**Mus musculus Trim30a (Tripartite motif-containing protein 30A)**

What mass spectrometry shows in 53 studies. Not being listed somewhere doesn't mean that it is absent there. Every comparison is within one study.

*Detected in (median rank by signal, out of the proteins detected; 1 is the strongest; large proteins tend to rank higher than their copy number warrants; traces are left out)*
- bone marrow inflammatory monocytes	#1800 of 6700 (1 study)
- liver sinusoidal endothelial cells	#2300 of 6500 (1 study)
- small intestine	#2100 of 5200 (1 study)
- bone marrow-derived macrophages	#2800 of 6300 (5 studies, 960 to 3700)
- B cells	#3000 of 6800 (2 studies, 1700 to 4200)
- immortalized bone marrow-derived macrophages	#2400 of 4400 (1 study)
- ML-1 cells	#3100 of 7000 (1 study)
- glomerulus	#3000 of 6300 (1 study)
- lung neutrophils	#2600 of 4200 (1 study)
- intestinal epithelial cells	#3500 of 7300 (1 study)
- CD4+ T cells	#3500 of 7100 (4 studies, 3400 to 4600)
- activated splenocytes	#3000 of 5000 (1 study)
- preosteoclasts	#3200 of 5600 (1 study)
- activated CD4+ T cells	#3000 of 4800 (1 study)
- cultured microglia	#3700 of 7000 (1 study)
- spinal cord macrophages	#4200 of 8400 (1 study)
- T cells	#3700 of 6100 (1 study)
- blood myeloid cells	#3800 of 6000 (1 study)
- pericytes	#3500 of 5000 (1 study)
- CD8+ T cells	#4100 of 6800 (5 studies, 3200 to 4800)
- splenic red pulp macrophages	#4300 of 6400 (1 study)
- lung	#4800 of 7000 (1 study)
- bone marrow	#5100 of 7600 (2 studies, 4300 to 5900)
- large intestine	#5000 of 7300 (1 study)
- spleen	#5400 of 8100 (3 studies, 3400 to 5700)
- microglia	#5100 of 7400 (1 study)

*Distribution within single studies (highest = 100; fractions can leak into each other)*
- cultured microglia 100, microglia 16
- small intestine 100, spleen 53, bone marrow 36, subcutaneous white adipose tissue 35, down to stomach 18

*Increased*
- primary B cells from mouse lymph nodes, activated in culture; LPS + IL-4 stimulation vs naive: 5.9-fold (n=3)
- CD19+ B cells sorted from lymph nodes of adult C57BL/6 mice; LPS and IL-4 (24 h) vs naive: 3.7-fold (n=3)
- B cells purified from lymph nodes of adult C57BL/6 mice; anti-IgM + anti-CD40 (40 h) vs naive: 1.9-fold (n=3)
- FACS-sorted blood progenitor cells from mice; GATA-2 -77 enhancer mutant vs wild type: 2.7-fold (n=3)
- cytoplasmic fraction of bone marrow cells from INR leukemic mice co-cultured with bone marrow endothelial cells; Compound 27 Elovl1 inhibitor (5 days) vs vehicle: 1.9-fold (n=3)
- membrane fraction of bone marrow cells from INR leukemic mice co-cultured with bone marrow endothelial cells; Compound 27 Elovl1 inhibitor (7 days) vs vehicle: 2-fold (n=3)
- bone marrow-derived macrophages differentiated in vitro with M-CSF from C57BL/6J mice; LPS (10 ng/ml, 24 h) vs untreated: 3.5-fold (n=4)
- J774.2 mouse macrophage cells; Mycobacterium tuberculosis infection (MOI 5, 24 h) vs uninfected: 2.3-fold (n=3)
- Lin-negative leukemia stem cells sorted from spleens of leukemic mice; Slc6a6 (TauT) knockout vs wild type: 3.4-fold (n=5)
- liver of mice; CDAHFD vs regular chow: 1.9-fold (n=6)
- liver of mice fed a choline-deficient, L-amino acid-defined, high-fat diet; CGI-58 ASO vs control ASO, both on CDAHFD: 1.6-fold (n=6)
- liver of male C57BL/6 mice; CCl4 vs olive oil control: 1.4-fold (n=3)
- macrophages differentiated in culture from mouse Hoxb8 progenitors with M-CSF; LPS (100 ng/ml, 24 h) vs untrained: 8.7-fold (n=4)
- macrophages differentiated in culture from mouse Hoxb8 progenitors with M-CSF; poly(I:C) (10 µg/ml, 24 h) vs untrained: 10-fold (n=4)
- MutuDC dendritic cell line from mouse; CpG vs mock: 4.5-fold (n=3)
- MutuDC dendritic cell line from mouse; bafilomycin A1 vs mock: 4.2-fold (n=3)
- cultured NG2-positive pericytes from mouse skin; siRNA knockdown vs negative control siRNA: 1.5-fold (n=3)
- phagosomes isolated from RAW264.7 mouse macrophages; IFN-γ activation vs resting: quantified only in IFN-γ (n=3)
- spleen of C57BL/6J mice; 4 weeks vs 1 week of age: quantified only in 4 weeks (n=10)

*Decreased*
- primary B cells from mouse lymph nodes; activated vs naive: 2.2-fold (n=3)
- splenic CD23+ B cells from mice, purified and stimulated in vitro; TLR9 ligand added vs none, in wild-type B cells stimulated with anti-IgM and anti-CD40: 1.6-fold (n=4)
- splenic CD23+ B cells from mice, purified and stimulated in vitro; TLR9 ligand added vs none, in Rock1 knockout B cells stimulated with anti-IgM and anti-CD40: 1.4-fold (n=4)
- B cells purified from lymph nodes of adult C57BL/6 mice; anti-IgM + anti-CD40 + IL-4 (40 h) vs naive: 1.5-fold (n=3)
- bone marrow-derived macrophages differentiated in vitro with M-CSF from C57BL/6J mice; LPS plus dexamethasone vs LPS alone (24 h): 1.5-fold (n=4)
- primary CD4+ T cells from mice transduced with an empty vector; CD3/CD28 activation for 48 h vs non-stimulated, empty vector: 1.8-fold (n=4)
- CD8+ T cells from wild-type mice; CD3/CD28 stimulation for 48 h vs not stimulated, Foxk1 knockout: 1.5-fold (n=4)
- EpCAM+ colonic epithelial cells sorted from distal colon of C57BL/6 mice; wild-type C. rodentium-attached cells (6 dpi) vs uninfected: 2.7-fold (n=3)
- EpCAM+ colonic epithelial cells sorted from distal colon of C57BL/6 mice; CRM12 C. rodentium-attached cells (6 dpi) vs uninfected: 2.5-fold (n=3)
- in vitro activated cytotoxic T lymphocytes from mouse, maintained in IL-2; cycloheximide vs none, during 4.5 h anti-CD3 restimulation, Usp30 knockout: 2-fold (n=4)
- immortalized bone-marrow-derived macrophages from mice; transfected Kdo2-lipid A (1 ng/mL, 24 h) vs untreated: 1.9-fold (n=3)
- immortalized bone-marrow-derived macrophages from mice; Pam3CSK4 priming then transfected lipid IVa vs untreated: 1.8-fold (n=3)

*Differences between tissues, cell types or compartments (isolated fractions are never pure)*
- Mus musculus; pDC vs cDC2: 2.2-fold higher (n=4)

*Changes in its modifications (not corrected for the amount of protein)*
- S260 phosphorylation (P15533): mouse Ba/F3 pro-B cells expressing JAK2; JAK2 V617F vs wild-type JAK2, both untreated: quantified only in V617F untreated (n=4)